## Mus musculus Cabs1 (Calcium-binding and spermatid-specific protein 1) [Q8C633]

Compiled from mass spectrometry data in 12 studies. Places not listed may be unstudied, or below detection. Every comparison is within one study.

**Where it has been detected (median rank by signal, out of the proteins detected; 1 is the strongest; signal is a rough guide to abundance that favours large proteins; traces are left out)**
- testis — no. 120 of 3600 (7 studies, 100 to 360)
- round spermatids — no. 970 of 6100 (2 studies, 340 to 1600)
- sperm — no. 2000 of 4600 (2 studies, 1700 to 2200)

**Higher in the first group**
- round spermatids vs late diplotene spermatocytes — sorted male germ cells from mouse testis — 6.4× (n=3)
- zygotene vs leptotene spermatocytes — sorted male germ cells from mouse testis — 2.9× (n=3)
- early pachytene vs zygotene spermatocytes — sorted male germ cells from mouse testis — 1.6× (n=3)
- early diplotene vs late pachytene spermatocytes — sorted male germ cells from mouse testis — 2.8× (n=3)

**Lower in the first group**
- human aromatase overexpression (AROM+) vs wild type — testis of 11-month-old male mice — 2.7× (n=3)
- Mov10l1 conditional knockout vs littermate control — testes of adult mice — 230× (n=5)
- NHWD870 (4 mg/kg, 3 weeks) vs untreated — testis of six-week-old male C57 mice — 2.2× (n=3)